# Protein abundance in untransfected human HEK293 cells (1 to 425 of 1702)

Human embryonic kidney HEK293 cells were grown with heavy-isotope lysine and lysed in urea as the untransfected reference in a study of the acyltransferase Tip60 (KAT5). Tip60 can add 2-hydroxyisobutyryl groups to lysines. The whole-cell proteome was measured by LC-MS/MS alongside the lysate of Tip60-overexpressing cells.

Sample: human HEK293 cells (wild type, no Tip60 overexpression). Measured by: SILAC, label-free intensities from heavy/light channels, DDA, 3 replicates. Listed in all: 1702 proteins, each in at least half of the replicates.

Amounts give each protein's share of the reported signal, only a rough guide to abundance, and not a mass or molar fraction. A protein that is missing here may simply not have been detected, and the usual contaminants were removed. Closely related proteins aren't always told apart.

| gene name | name | share (%) |
| --- | --- | --- |
| ACTB/ACTG1 | Actin, cytoplasmic 1 | 2 |
| HSPA1A | Heat shock 70 kDa protein 1A/1B | 1.5 |
| EEF1A1/EEF1A1P5 | Elongation factor 1-alpha 1 | 1.5 |
| EEF2 | Elongation factor 2 | 1.5 |
| ENO1 | Alpha-enolase | 1.3 |
| HSP90AB1/HSP90AB3P | Heat shock protein HSP 90-beta | 1.1 |
| LDHB | L-lactate dehydrogenase B chain | 1.1 |
| TUBA1B/TUBA4A | Tubulin alpha-1B chain | 1.1 |
| PKM | Pyruvate kinase PKM | 1 |
| H2AC4/H2AC11/H2AC7/… | Histone H2A type 1-B/E | 0.95 |
| HSPD1 | 60 kDa heat shock protein, mitochondrial | 0.85 |
| YWHAE | 14-3-3 protein epsilon | 0.84 |
| H4C1 | Histone H4 | 0.83 |
| AHNAK | Neuroblast differentiation-associated protein AHNAK | 0.82 |
| HSPA8 | Heat shock cognate 71 kDa protein | 0.8 |
| GAPDH | Glyceraldehyde-3-phosphate dehydrogenase | 0.79 |
| H2BC26/H2BC11/H2BC17/… | Histone H2B type 3-B | 0.78 |
| NME2/NME2P1 | Nucleoside diphosphate kinase B | 0.76 |
| TPI1 | Triosephosphate isomerase | 0.75 |
| CFL1 | Cofilin-1 | 0.74 |
| VIM | Vimentin | 0.73 |
| YWHAZ | 14-3-3 protein zeta/delta | 0.71 |
| PRDX1 | Peroxiredoxin-1 | 0.69 |
| ANXA2/ANXA2P2 | Annexin A2 | 0.68 |
| KRT8 | Keratin, type II cytoskeletal 8 | 0.65 |
| NUP205 | Nuclear pore complex protein Nup205 | 0.64 |
| FLNA | Filamin-A | 0.61 |
| LDHA | L-lactate dehydrogenase A chain | 0.58 |
| TUBB4B | Tubulin beta-4B chain | 0.58 |
| PLS3 | Plastin-3 | 0.53 |
| NCL | Nucleolin | 0.53 |
| HSP90B1 | Endoplasmin | 0.53 |
| EEF1G | Elongation factor 1-gamma | 0.53 |
| RAN | GTP-binding nuclear protein Ran | 0.5 |
| HNRNPD | Heterogeneous nuclear ribonucleoprotein D0 | 0.49 |
| HNRNPU | Heterogeneous nuclear ribonucleoprotein U | 0.49 |
| PPIA | Peptidyl-prolyl cis-trans isomerase A | 0.48 |
| NPM1 | Nucleophosmin | 0.48 |
| KPNB1 | Importin subunit beta-1 | 0.47 |
| GSTP1 | Glutathione S-transferase P | 0.46 |
| HNRNPK | Heterogeneous nuclear ribonucleoprotein K | 0.46 |
| ADH5 | Alcohol dehydrogenase class-3 | 0.43 |
| VCP | Transitional endoplasmic reticulum ATPase | 0.43 |
| FASN | Fatty acid synthase | 0.43 |
| MDH2 | Malate dehydrogenase, mitochondrial | 0.42 |
| RPLP0/RPLP0P6 | Large ribosomal subunit protein uL10 | 0.41 |
| HNRNPM | Heterogeneous nuclear ribonucleoprotein M | 0.4 |
| CANX | Calnexin | 0.4 |
| HNRNPA1/HNRNPA1L2 | Heterogeneous nuclear ribonucleoprotein A1 | 0.4 |
| UBA1 | Ubiquitin-like modifier-activating enzyme 1 | 0.39 |
| CSE1L | Exportin-2 | 0.39 |
| CCT2 | T-complex protein 1 subunit beta | 0.39 |
| HSPA5 | Endoplasmic reticulum chaperone BiP | 0.38 |
| PGK1 | Phosphoglycerate kinase 1 | 0.38 |
| EIF4A1 | Eukaryotic initiation factor 4A-I | 0.37 |
| H1-2 | Histone H1.2 | 0.37 |
| P4HB | Protein disulfide-isomerase | 0.37 |
| CLTC | Clathrin heavy chain 1 | 0.37 |
| RPS5 | Small ribosomal subunit protein uS7 | 0.36 |
| RPLP1 | Large ribosomal subunit protein P1 | 0.36 |
| STIP1 | Stress-induced-phosphoprotein 1 | 0.36 |
| PFN1 | Profilin-1 | 0.35 |
| RPLP2 | Large ribosomal subunit protein P2 | 0.35 |
| PGAM1 | Phosphoglycerate mutase 1 | 0.35 |
| RPS3 | Small ribosomal subunit protein uS3 | 0.35 |
| RPL4 | Large ribosomal subunit protein uL4 | 0.33 |
| CKB | Creatine kinase B-type | 0.33 |
| XRCC6 | X-ray repair cross-complementing protein 6 | 0.33 |
| HNRNPA2B1 | Heterogeneous nuclear ribonucleoproteins A2/B1 | 0.32 |
| HSP90AA1 | Heat shock protein HSP 90-alpha | 0.32 |
| CCT4 | T-complex protein 1 subunit delta | 0.31 |
| PRKDC | DNA-dependent protein kinase catalytic subunit | 0.31 |
| ATP5F1B | ATP synthase F(1) complex subunit beta, mitochondrial | 0.31 |
| MYH9 | Myosin-9 | 0.31 |
| CCT5 | T-complex protein 1 subunit epsilon | 0.31 |
| SLC25A5 | ADP/ATP translocase 2 | 0.31 |
| RPS27A/UBC/UBB | Ubiquitin-ribosomal protein eS31 fusion protein | 0.3 |
| RPL7A | Large ribosomal subunit protein eL8 | 0.29 |
| ALDOA | Fructose-bisphosphate aldolase A | 0.29 |
| PA2G4 | Proliferation-associated protein 2G4 | 0.28 |
| VDAC1 | Non-selective voltage-gated ion channel VDAC1 | 0.28 |
| YWHAQ | 14-3-3 protein theta | 0.27 |
| RPS2 | Small ribosomal subunit protein uS5 | 0.27 |
| HNRNPC | Heterogeneous nuclear ribonucleoproteins C1/C2 | 0.27 |
| DDX39B | Spliceosome RNA helicase DDX39B | 0.26 |
| SET | Protein SET | 0.25 |
| HNRNPR | Heterogeneous nuclear ribonucleoprotein R | 0.25 |
| H3C1 | Histone H3.1 | 0.25 |
| TXN | Thioredoxin | 0.25 |
| RPS7 | Small ribosomal subunit protein eS7 | 0.25 |
| AHCY | Adenosylhomocysteinase | 0.25 |
| RACK1 | Small ribosomal subunit protein RACK1 | 0.25 |
| CCT8 | T-complex protein 1 subunit theta | 0.24 |
| PCBP2 | Poly(rC)-binding protein 2 | 0.24 |
| RPL23A | Large ribosomal subunit protein uL23 | 0.24 |
| EIF5A/EIF5AL1/EIF5A2 | Eukaryotic translation initiation factor 5A-1 | 0.24 |
| HSPE1 | 10 kDa heat shock protein, mitochondrial | 0.23 |
| RPS13 | Small ribosomal subunit protein uS15 | 0.23 |
| PRDX2 | Peroxiredoxin-2 | 0.23 |
| SFPQ | Splicing factor, proline- and glutamine-rich | 0.23 |
| TUBB | Tubulin beta chain | 0.23 |
| PDIA3 | Protein disulfide-isomerase A3 | 0.22 |
| HNRNPA0 | Heterogeneous nuclear ribonucleoprotein A0 | 0.22 |
| RPL10A | Large ribosomal subunit protein uL1 | 0.22 |
| VDAC2 | Non-selective voltage-gated ion channel VDAC2 | 0.22 |
| CCT3 | T-complex protein 1 subunit gamma | 0.22 |
| PABPC1/PABPC3 | Polyadenylate-binding protein 1 | 0.22 |
| PCNA | Proliferating cell nuclear antigen | 0.21 |
| PAICS | Bifunctional phosphoribosylaminoimidazole carboxylase/phosphoribosylaminoimidazole succinocarboxamide synthetase | 0.21 |
| GPI | Glucose-6-phosphate isomerase | 0.21 |
| XRCC5 | X-ray repair cross-complementing protein 5 | 0.21 |
| ILF3 | Interleukin enhancer-binding factor 3 | 0.21 |
| HSPA9 | Stress-70 protein, mitochondrial | 0.21 |
| CALR | Calreticulin | 0.21 |
| RPS12 | Small ribosomal subunit protein eS12 | 0.21 |
| C1QBP | Complement component 1 Q subcomponent-binding protein, mitochondrial | 0.2 |
| CAND1 | Cullin-associated NEDD8-dissociated protein 1 | 0.2 |
| RPL7 | Large ribosomal subunit protein uL30 | 0.2 |
| LRPPRC | Leucine-rich PPR motif-containing protein, mitochondrial | 0.2 |
| YWHAB | 14-3-3 protein beta/alpha | 0.2 |
| RPS19 | Small ribosomal subunit protein eS19 | 0.2 |
| RAB1A | Ras-related protein Rab-1A | 0.2 |
| RPS8 | Small ribosomal subunit protein eS8 | 0.19 |
| HSPA4 | Heat shock 70 kDa protein 4 | 0.19 |
| RPL3 | Large ribosomal subunit protein uL3 | 0.19 |
| UCHL1 | Ubiquitin carboxyl-terminal hydrolase isozyme L1 | 0.19 |
| MATR3 | Matrin-3 | 0.19 |
| H2BC18/H2BC12/H2BC12L/… | Histone H2B type 2-F | 0.19 |
| CCT7 | T-complex protein 1 subunit eta | 0.19 |
| RPL6 | Large ribosomal subunit protein eL6 | 0.18 |
| ANXA5 | Annexin A5 | 0.18 |
| RPL11 | Large ribosomal subunit protein uL5 | 0.18 |
| CCT6A | T-complex protein 1 subunit zeta | 0.18 |
| TCP1 | T-complex protein 1 subunit alpha | 0.18 |
| RPS3A | Small ribosomal subunit protein eS1 | 0.18 |
| TKT | Transketolase | 0.18 |
| TARS1 | Threonine--tRNA ligase 1, cytoplasmic | 0.18 |
| PDIA4 | Protein disulfide-isomerase A4 | 0.18 |
| PRDX6 | Peroxiredoxin-6 | 0.18 |
| HNRNPAB | Heterogeneous nuclear ribonucleoprotein A/B | 0.17 |
| GDI2 | Rab GDP dissociation inhibitor beta | 0.17 |
| TALDO1 | Transaldolase | 0.17 |
| TRIM28 | Transcription intermediary factor 1-beta | 0.17 |
| PRDX4 | Peroxiredoxin-4 | 0.17 |
| RPS10 | Small ribosomal subunit protein eS10 | 0.17 |
| RPL24 | Large ribosomal subunit protein eL24 | 0.17 |
| DHX15 | ATP-dependent RNA helicase DHX15 | 0.17 |
| DYNC1H1 | Cytoplasmic dynein 1 heavy chain 1 | 0.17 |
| CALM2 | Calmodulin | 0.17 |
| SERBP1 | SERPINE1 mRNA-binding protein 1 | 0.16 |
| ECHS1 | Enoyl-CoA hydratase, mitochondrial | 0.16 |
| RPS9 | Small ribosomal subunit protein uS4 | 0.16 |
| ACLY | ATP-citrate synthase | 0.16 |
| TAGLN2 | Transgelin-2 | 0.16 |
| IGF2BP1 | Insulin-like growth factor 2 mRNA-binding protein 1 | 0.16 |
| ANXA1 | Annexin A1 | 0.16 |
| ACTN4 | Alpha-actinin-4 | 0.16 |
| DHX9 | ATP-dependent RNA helicase A | 0.16 |
| SYNCRIP | Heterogeneous nuclear ribonucleoprotein Q | 0.15 |
| LMNB1 | Lamin-B1 | 0.15 |
| RPS4X | Small ribosomal subunit protein eS4, X isoform | 0.15 |
| GANAB | Neutral alpha-glucosidase AB | 0.15 |
| RPS11 | Small ribosomal subunit protein uS17 | 0.15 |
| RPS17 | Small ribosomal subunit protein eS17 | 0.15 |
| HNRNPF | Heterogeneous nuclear ribonucleoprotein F | 0.15 |
| DDX17 | Probable ATP-dependent RNA helicase DDX17 | 0.15 |
| RPSA | Small ribosomal subunit protein uS2 | 0.15 |
| PRKCSH | Glucosidase 2 subunit beta | 0.15 |
| PHB1 | Prohibitin 1 | 0.15 |
| ETFA | Electron transfer flavoprotein subunit alpha, mitochondrial | 0.14 |
| NONO | Non-POU domain-containing octamer-binding protein | 0.14 |
| RPL5 | Large ribosomal subunit protein uL18 | 0.14 |
| ST13/ST13P5/ST13P4 | Hsc70-interacting protein | 0.14 |
| RBBP4 | Histone-binding protein RBBP4 | 0.13 |
| EIF4G1 | Eukaryotic translation initiation factor 4 gamma 1 | 0.13 |
| PEBP1 | Phosphatidylethanolamine-binding protein 1 | 0.13 |
| PTGES3 | Prostaglandin E synthase 3 | 0.13 |
| EEF1B2 | Elongation factor 1-beta | 0.13 |
| PPA1 | Inorganic pyrophosphatase | 0.13 |
| TUFM | Elongation factor Tu, mitochondrial | 0.13 |
| RPL23 | Large ribosomal subunit protein uL14 | 0.13 |
| SERPINH1 | Serpin H1 | 0.13 |
| EEF1D | Elongation factor 1-delta | 0.13 |
| HNRNPL | Heterogeneous nuclear ribonucleoprotein L | 0.13 |
| PARP1 | Poly [ADP-ribose] polymerase 1 | 0.13 |
| MYL6 | Myosin light polypeptide 6 | 0.12 |
| DDX21 | Nucleolar RNA helicase 2 | 0.12 |
| KHDRBS1 | KH domain-containing, RNA-binding, signal transduction-associated protein 1 | 0.12 |
| HMGB1/HMGB1P1 | High mobility group protein B1 | 0.12 |
| PTBP1 | Polypyrimidine tract-binding protein 1 | 0.12 |
| RPS6 | Small ribosomal subunit protein eS6 | 0.12 |
| PPP2R1A | Serine/threonine-protein phosphatase 2A 65 kDa regulatory subunit A alpha isoform | 0.12 |
| SNRNP200 | U5 small nuclear ribonucleoprotein 200 kDa helicase | 0.12 |
| RANBP1 | Ran-specific GTPase-activating protein | 0.12 |
| RBMX/RBMXL1 | RNA-binding motif protein, X chromosome | 0.12 |
| ATP1A1 | Sodium/potassium-transporting ATPase subunit alpha-1 | 0.12 |
| ILF2 | Interleukin enhancer-binding factor 2 | 0.12 |
| NUMA1 | Nuclear mitotic apparatus protein 1 | 0.11 |
| IPO5 | Importin-5 | 0.11 |
| STMN1 | Stathmin | 0.11 |
| DDX5 | Probable ATP-dependent RNA helicase DDX5 | 0.11 |
| PPIB | Peptidyl-prolyl cis-trans isomerase B | 0.11 |
| FUS | RNA-binding protein FUS | 0.11 |
| RPL18 | Large ribosomal subunit protein eL18 | 0.11 |
| CS | Citrate synthase, mitochondrial | 0.11 |
| EIF3A | Eukaryotic translation initiation factor 3 subunit A | 0.11 |
| PHB2 | Prohibitin-2 | 0.11 |
| SPTAN1 | Spectrin alpha chain, non-erythrocytic 1 | 0.11 |
| U2AF1/U2AF1L4 | Splicing factor U2AF 35 kDa subunit | 0.11 |
| NACA | Nascent polypeptide-associated complex subunit alpha, muscle-specific form | 0.11 |
| LMNA | Prelamin-A/C | 0.11 |
| FKBP4 | Peptidyl-prolyl cis-trans isomerase FKBP4 | 0.11 |
| TRAP1 | Heat shock protein 75 kDa, mitochondrial | 0.1 |
| PARK7 | Parkinson disease protein 7 | 0.1 |
| PGD | 6-phosphogluconate dehydrogenase, decarboxylating | 0.1 |
| RUVBL1 | RuvB-like 1 | 0.1 |
| RSL1D1 | Ribosomal L1 domain-containing protein 1 | 0.1 |
| SUB1 | Activated RNA polymerase II transcriptional coactivator p15 | 0.1 |
| ARHGDIA | Rho GDP-dissociation inhibitor 1 | 0.1 |
| GLO1 | Lactoylglutathione lyase | 0.1 |
| IQGAP1 | Ras GTPase-activating-like protein IQGAP1 | 0.1 |
| RPL9 | Large ribosomal subunit protein uL6 | 0.1 |
| ARF3/ARF1 | ADP-ribosylation factor 3 | 0.1 |
| SPTBN1 | Spectrin beta chain, non-erythrocytic 1 | 0.1 |
| TPM3 | Tropomyosin alpha-3 chain | 0.099 |
| KRT18 | Keratin, type I cytoskeletal 18 | 0.099 |
| VCL | Vinculin | 0.098 |
| XPO1 | Exportin-1 | 0.097 |
| LRRC59 | Leucine-rich repeat-containing protein 59 | 0.097 |
| GLRX3 | Glutaredoxin-3 | 0.097 |
| NAP1L1 | Nucleosome assembly protein 1-like 1 | 0.096 |
| PRMT1 | Protein arginine N-methyltransferase 1 | 0.095 |
| SHMT2 | Serine hydroxymethyltransferase, mitochondrial | 0.095 |
| RPL17 | Large ribosomal subunit protein uL22 | 0.095 |
| TMSB10/TMSB4X | Thymosin beta-10 | 0.094 |
| SSB | Lupus La protein | 0.094 |
| OAT | Ornithine aminotransferase, mitochondrial | 0.094 |
| PRDX5 | Peroxiredoxin-5, mitochondrial | 0.093 |
| RCN1 | Reticulocalbin-1 | 0.093 |
| PCBP1 | Poly(rC)-binding protein 1 | 0.093 |
| HNRNPDL | Heterogeneous nuclear ribonucleoprotein D-like | 0.092 |
| EFTUD2 | 116 kDa U5 small nuclear ribonucleoprotein component | 0.092 |
| RPL8 | Large ribosomal subunit protein uL2 | 0.092 |
| RPL10 | Large ribosomal subunit protein uL16 | 0.091 |
| RARS1 | Arginine--tRNA ligase, cytoplasmic | 0.09 |
| PSAP | Prosaposin | 0.09 |
| RPL32 | Large ribosomal subunit protein eL32 | 0.09 |
| NASP | Nuclear autoantigenic sperm protein | 0.089 |
| ATIC | Bifunctional purine biosynthesis protein ATIC | 0.089 |
| ACAT1 | Acetyl-CoA acetyltransferase, mitochondrial | 0.088 |
| EIF1AX/EIF1AY | Eukaryotic translation initiation factor 1A, X-chromosomal | 0.088 |
| EPRS1 | Bifunctional glutamate/proline--tRNA ligase | 0.087 |
| HDGF | Hepatoma-derived growth factor | 0.087 |
| NUDC | Nuclear migration protein nudC | 0.087 |
| HADHA | Trifunctional enzyme subunit alpha, mitochondrial | 0.087 |
| TUBA1A/TUBA3E | Tubulin alpha-1A chain | 0.087 |
| EIF3B | Eukaryotic translation initiation factor 3 subunit B | 0.086 |
| ANP32A | Acidic leucine-rich nuclear phosphoprotein 32 family member A | 0.086 |
| RPL13A/RPL13AP3 | Large ribosomal subunit protein uL13 | 0.085 |
| RPL35A | Large ribosomal subunit protein eL33 | 0.085 |
| MTHFD1 | C-1-tetrahydrofolate synthase, cytoplasmic | 0.085 |
| MSN | Moesin | 0.084 |
| IMPDH2 | Inosine-5'-monophosphate dehydrogenase 2 | 0.084 |
| GOT2 | Aspartate aminotransferase, mitochondrial | 0.083 |
| ATP5F1A | ATP synthase F(1) complex subunit alpha, mitochondrial | 0.083 |
| RPS20 | Small ribosomal subunit protein uS10 | 0.082 |
| CACYBP | Calcyclin-binding protein | 0.082 |
| PPP1CB | Serine/threonine-protein phosphatase PP1-beta catalytic subunit | 0.081 |
| PSMA5 | Proteasome subunit alpha type-5 | 0.081 |
| PSMA7 | Proteasome subunit alpha type-7 | 0.081 |
| POLA1 | DNA polymerase alpha catalytic subunit | 0.08 |
| RPN1 | Dolichyl-diphosphooligosaccharide--protein glycosyltransferase subunit 1 | 0.08 |
| NSUN2 | RNA cytosine C(5)-methyltransferase NSUN2 | 0.08 |
| RAB5C/RAB5A/RAB5B | Ras-related protein Rab-5C | 0.08 |
| MCM4 | DNA replication licensing factor MCM4 | 0.08 |
| EIF4A3 | Eukaryotic initiation factor 4A-III | 0.079 |
| MAPRE1 | Microtubule-associated protein RP/EB family member 1 | 0.078 |
| NPEPPS | Puromycin-sensitive aminopeptidase | 0.078 |
| MCM2 | DNA replication licensing factor MCM2 | 0.078 |
| KIF5B | Kinesin-1 heavy chain | 0.078 |
| SOD1 | Superoxide dismutase [Cu-Zn] | 0.078 |
| FSCN1 | Fascin | 0.077 |
| PSMA6 | Proteasome subunit alpha type-6 | 0.077 |
| RPS25 | Small ribosomal subunit protein eS25 | 0.074 |
| RPS15A | Small ribosomal subunit protein uS8 | 0.074 |
| ERH | Enhancer of rudimentary homolog | 0.073 |
| HNRNPH1 | Heterogeneous nuclear ribonucleoprotein H | 0.073 |
| RPS16 | Small ribosomal subunit protein uS9 | 0.072 |
| DDX3X/DDX3Y | ATP-dependent RNA helicase DDX3X | 0.071 |
| ATP2A2 | Sarcoplasmic/endoplasmic reticulum calcium ATPase 2 | 0.071 |
| DDB1 | DNA damage-binding protein 1 | 0.071 |
| KHSRP | Far upstream element-binding protein 2 | 0.071 |
| RPL27 | Large ribosomal subunit protein eL27 | 0.07 |
| API5 | Apoptosis inhibitor 5 | 0.07 |
| PDIA6 | Protein disulfide-isomerase A6 | 0.07 |
| VDAC3 | Non-selective voltage-gated ion channel VDAC3 | 0.069 |
| RAB7A | Ras-related protein Rab-7a | 0.069 |
| G3BP1 | Ras GTPase-activating protein-binding protein 1 | 0.069 |
| PSMD13 | 26S proteasome non-ATPase regulatory subunit 13 | 0.069 |
| CA2 | Carbonic anhydrase 2 | 0.069 |
| RTCB | RNA-splicing ligase RtcB homolog | 0.069 |
| RPL22 | Large ribosomal subunit protein eL22 | 0.069 |
| HSPH1 | Heat shock protein 105 kDa | 0.068 |
| BRIX1 | Ribosome biogenesis protein BRX1 homolog | 0.068 |
| CHORDC1 | Cysteine and histidine-rich domain-containing protein 1 | 0.068 |
| SF3B3 | Splicing factor 3B subunit 3 | 0.068 |
| SMS | Spermine synthase | 0.068 |
| OLA1 | Obg-like ATPase 1 | 0.068 |
| SF3B1 | Splicing factor 3B subunit 1 | 0.068 |
| ALDH18A1 | Delta-1-pyrroline-5-carboxylate synthase | 0.067 |
| TPT1 | Translationally-controlled tumor protein | 0.067 |
| HNRNPA3 | Heterogeneous nuclear ribonucleoprotein A3 | 0.067 |
| CLIC1 | Chloride intracellular channel protein 1 | 0.067 |
| TBCA | Tubulin-specific chaperone A | 0.067 |
| HACD3 | Very-long-chain (3R)-3-hydroxyacyl-CoA dehydratase 3 | 0.067 |
| SUMO2/SUMO3/SUMO4 | Small ubiquitin-related modifier 2 | 0.066 |
| LARS1 | Leucine--tRNA ligase, cytoplasmic | 0.066 |
| RPL18A | Large ribosomal subunit protein eL20 | 0.066 |
| FEN1 | Flap endonuclease 1 | 0.066 |
| EIF2S3/EIF2S3B | Eukaryotic translation initiation factor 2 subunit 3 | 0.065 |
| SLC38A2 | Sodium-coupled neutral amino acid symporter 2 | 0.065 |
| PRPF19 | Pre-mRNA-processing factor 19 | 0.065 |
| GSTO1 | Glutathione S-transferase omega-1 | 0.065 |
| ESD | S-formylglutathione hydrolase | 0.064 |
| RANGAP1 | Ran GTPase-activating protein 1 | 0.064 |
| SLC25A3 | Solute carrier family 25 member 3 | 0.063 |
| NOP58 | Nucleolar protein 58 | 0.063 |
| CKAP4 | Cytoskeleton-associated protein 4 | 0.063 |
| YWHAG | 14-3-3 protein gamma | 0.063 |
| PRDX3 | Thioredoxin-dependent peroxide reductase, mitochondrial | 0.062 |
| CKAP5 | Cytoskeleton-associated protein 5 | 0.062 |
| PRPF8 | Pre-mRNA-processing-splicing factor 8 | 0.062 |
| U2AF2 | Splicing factor U2AF 65 kDa subunit | 0.062 |
| CAPRIN1 | Caprin-1 | 0.062 |
| HPRT1 | Hypoxanthine-guanine phosphoribosyltransferase | 0.061 |
| EIF3F | Eukaryotic translation initiation factor 3 subunit F | 0.061 |
| SLC25A10 |  | 0.061 |
| IARS1 | Isoleucine--tRNA ligase, cytoplasmic | 0.061 |
| RPL21 | Large ribosomal subunit protein eL21 | 0.061 |
| PSMD3 | 26S proteasome non-ATPase regulatory subunit 3 | 0.06 |
| HSD17B10 | 3-hydroxyacyl-CoA dehydrogenase type-2 | 0.06 |
| UBE2N/UBE2NL | Ubiquitin-conjugating enzyme E2 N | 0.06 |
| PSMC5 | 26S proteasome regulatory subunit 8 | 0.06 |
| IPO7 | Importin-7 | 0.06 |
| PSMD2 | 26S proteasome non-ATPase regulatory subunit 2 | 0.06 |
| FLNB | Filamin-B | 0.06 |
| RUVBL2 | RuvB-like 2 | 0.06 |
| RRM1 | Ribonucleoside-diphosphate reductase large subunit | 0.059 |
| RAB11B/RAB11A | Ras-related protein Rab-11B | 0.059 |
| ERP29 | Endoplasmic reticulum resident protein 29 | 0.059 |
| PSMD11 | 26S proteasome non-ATPase regulatory subunit 11 | 0.059 |
| SNRPD2 | Small nuclear ribonucleoprotein Sm D2 | 0.059 |
| CPSF6 | Cleavage and polyadenylation specificity factor subunit 6 | 0.059 |
| LTA4H | Leukotriene A-4 hydrolase | 0.059 |
| PFKP | ATP-dependent 6-phosphofructokinase, platelet type | 0.058 |
| HMGCS1 | Hydroxymethylglutaryl-CoA synthase, cytoplasmic | 0.058 |
| HMGB2 | High mobility group protein B2 | 0.058 |
| TXNDC5 | Thioredoxin domain-containing protein 5 | 0.058 |
| STRAP | Serine-threonine kinase receptor-associated protein | 0.058 |
| PLEC | Plectin | 0.058 |
| ACOT9 | Acyl-coenzyme A thioesterase 9, mitochondrial | 0.058 |
| SND1 | Staphylococcal nuclease domain-containing protein 1 | 0.057 |
| ANP32B | Acidic leucine-rich nuclear phosphoprotein 32 family member B | 0.057 |
| IGF2BP3 | Insulin-like growth factor 2 mRNA-binding protein 3 | 0.057 |
| RPS23 | Small ribosomal subunit protein uS12 | 0.057 |
| NDRG1 | Protein NDRG1 | 0.056 |
| RHOA | Transforming protein RhoA | 0.056 |
| CDC42 | Cell division control protein 42 homolog | 0.056 |
| PHGDH | D-3-phosphoglycerate dehydrogenase | 0.056 |
| SMC1A | Structural maintenance of chromosomes protein 1A | 0.056 |
| SFN | 14-3-3 protein sigma | 0.056 |
| SNRPB/SNRPN | Small nuclear ribonucleoprotein-associated proteins B and B' | 0.055 |
| GNB2/GNB4 | Guanine nucleotide-binding protein G(I)/G(S)/G(T) subunit beta-2 | 0.055 |
| SULT1A1/SULT1A2 | Sulfotransferase 1A1 | 0.055 |
| NNT | NAD(P) transhydrogenase, mitochondrial | 0.055 |
| COX5B | Cytochrome c oxidase subunit 5B, mitochondrial | 0.055 |
| NARS1 | Asparagine--tRNA ligase, cytoplasmic | 0.055 |
| EIF3M | Eukaryotic translation initiation factor 3 subunit M | 0.055 |
| ATP1B3 | Sodium/potassium-transporting ATPase subunit beta-3 | 0.054 |
| MCM3 | DNA replication licensing factor MCM3 | 0.054 |
| MYBBP1A | Myb-binding protein 1A | 0.054 |
| SF3A1 | Splicing factor 3A subunit 1 | 0.054 |
| MCM6 | DNA replication licensing factor MCM6 | 0.053 |
| EZR | Ezrin | 0.053 |
| RPL12 | Large ribosomal subunit protein uL11 | 0.053 |
| TOP1 | DNA topoisomerase 1 | 0.053 |
| EIF3L | Eukaryotic translation initiation factor 3 subunit L | 0.053 |
| PSMA3 | Proteasome subunit alpha type-3 | 0.053 |
| RPL31 | Large ribosomal subunit protein eL31 | 0.051 |
| SLC25A6 | ADP/ATP translocase 3 | 0.051 |
| MARCKS | Myristoylated alanine-rich C-kinase substrate | 0.051 |
| DLD | Dihydrolipoyl dehydrogenase, mitochondrial | 0.051 |
| ATP5F1C | ATP synthase F(1) complex subunit gamma, mitochondrial | 0.05 |
| RPL34 | Large ribosomal subunit protein eL34 | 0.05 |
| TARDBP | TAR DNA-binding protein 43 | 0.05 |
| MCM7 | DNA replication licensing factor MCM7 | 0.05 |
| EIF2S2 | Eukaryotic translation initiation factor 2 subunit 2 | 0.05 |
| FHL1 | Four and a half LIM domains protein 1 | 0.05 |
| CDC42BPA/CDC42BPB | Serine/threonine-protein kinase MRCK alpha | 0.05 |
| CAP1 | Adenylyl cyclase-associated protein 1 | 0.05 |
| PSMA4 | Proteasome subunit alpha type-4 | 0.05 |
| COPA | Coatomer subunit alpha | 0.049 |
| EPPK1 | Epiplakin | 0.049 |
| RPS24 | Small ribosomal subunit protein eS24 | 0.049 |
| RPL27A | Large ribosomal subunit protein uL15 | 0.048 |
| FKBP3 | Peptidyl-prolyl cis-trans isomerase FKBP3 | 0.048 |
| YBX3 | Y-box-binding protein 3 | 0.048 |
| PSPC1 | Paraspeckle component 1 | 0.048 |
| MT-CO2 | Cytochrome c oxidase subunit 2 | 0.048 |
| ALYREF | THO complex subunit 4 | 0.047 |
| ACTR3 | Actin-related protein 3 | 0.047 |
| CYCS | Cytochrome c | 0.047 |
| ATP5PO | ATP synthase peripheral stalk subunit OSCP, mitochondrial | 0.047 |
| ALDH7A1 | Alpha-aminoadipic semialdehyde dehydrogenase | 0.047 |
| NOP56 | Nucleolar protein 56 | 0.047 |
| SNRNP70 | U1 small nuclear ribonucleoprotein 70 kDa | 0.047 |
| GART | Trifunctional purine biosynthetic protein adenosine-3 | 0.046 |
| SARNP | SAP domain-containing ribonucleoprotein | 0.046 |
| GMPS | GMP synthase [glutamine-hydrolyzing] | 0.046 |
| DDX1 | ATP-dependent RNA helicase DDX1 | 0.046 |
| YARS1 | Tyrosine--tRNA ligase, cytoplasmic | 0.045 |
| RPL35 | Large ribosomal subunit protein uL29 | 0.045 |
| ANXA6 | Annexin A6 | 0.045 |
| SF3A3 | Splicing factor 3A subunit 3 | 0.045 |
| COX4I1 | Cytochrome c oxidase subunit 4 isoform 1, mitochondrial | 0.045 |

The most abundant proteins are cytoskeletal actin and tubulin, translation elongation factors, chaperones such as HSP70 and HSP90, glycolytic enzymes (enolase, pyruvate kinase, lactate dehydrogenase, GAPDH) and core histones, as expected for a proliferating cultured line. Keratin 8 and vimentin both rank high, in line with the mixed epithelial and mesenchymal character of HEK293 cells.